**PC O-31:1**

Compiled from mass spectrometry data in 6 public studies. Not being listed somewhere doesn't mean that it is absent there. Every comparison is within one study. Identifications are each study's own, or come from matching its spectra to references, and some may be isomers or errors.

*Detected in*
- 22Rv1 cells (Homo sapiens)  1 study
- HCT116 cells (Homo sapiens)  1 study
- HCT116 spheroids (Homo sapiens)  1 study
- HT-29 spheroids (Homo sapiens)  1 study
- MIA PaCa-2 cells (Homo sapiens)  1 study
- lung (Mus musculus)  1 study
- mPDAC1 cells (Mus musculus)  1 study
- pancreatic cancer cells (Mus musculus)  1 study

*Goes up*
- KrasG12D; Trp53-null mouse pancreatic ductal adenocarcinoma cells (mPDAC1) cultured in RPMI-1640 | lipid-depleted vs lipid-replete serum, in RPMI | 2.2-fold (n=3)